Title: idh2 (Isocitrate dehydrogenase), Danio rerio [Q7ZUP6]

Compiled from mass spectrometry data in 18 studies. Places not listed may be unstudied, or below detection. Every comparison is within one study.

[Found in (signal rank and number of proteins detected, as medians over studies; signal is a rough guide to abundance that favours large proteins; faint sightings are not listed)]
atrium | #18 of 5300 (1 study)
ventricle | #19 of 5000 (1 study)
sperm | #34 of 4700 (1 study)
heart atrium | #20 of 830 (1 study)
heart ventricle | #19 of 440 (1 study)
testis | #31 of 1100 (1 study)
eye | #52 of 1700 (2 studies, 52 to 53)
PAC2 cells | #140 of 6400 (1 study)
tectum and habenula | #49 of 720 (1 study)
larval trunk | #140 of 5700 (1 study)
larva | #120 of 3700 (2 studies, 100 to 140)
medulla oblongata | #66 of 580 (1 study)
embryo | #90 of 1000 (2 studies, 61 to 120)
telencephalon | #90 of 700 (1 study)
liver | #240 of 3000 (2 studies, 64 to 410)
gastrointestinal tract | #450 of 1700 (1 study)

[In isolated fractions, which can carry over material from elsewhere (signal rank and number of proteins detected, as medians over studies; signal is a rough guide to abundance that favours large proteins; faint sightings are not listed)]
skeletal muscle, mitochondria | #10 of 1100 (1 study)
retina photoreceptors, outer segments | #12 of 1000 (1 study)
heart ventricle, half-decellularized extracellular matrix | #31 of 370 (1 study)
heart ventricle, decellularized extracellular matrix | #33 of 360 (1 study)
brain, myelin | #76 of 480 (1 study)

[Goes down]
bbs1 knockout vs wild type [whole eyes of adult zebrafish]: 1.7× (n=4)